== Ribosomal_L2_C domain-containing protein (PLEOSDRAFT_1064355), Pleurotus ostreatus ==

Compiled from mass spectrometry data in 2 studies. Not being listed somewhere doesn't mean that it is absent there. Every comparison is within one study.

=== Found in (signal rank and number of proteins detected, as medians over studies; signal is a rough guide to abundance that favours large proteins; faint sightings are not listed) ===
cultured cells	#58 of 3500 (2 studies, 44 to 73)

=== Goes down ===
xylose only vs glucose only as carbon source, in Pleurotus ostreatus mycelium grown in submerged culture: 2.1x (n=2)
30% glucose/70% xylose vs glucose only as carbon source, in Pleurotus ostreatus mycelium grown in submerged culture: 2x (n=2)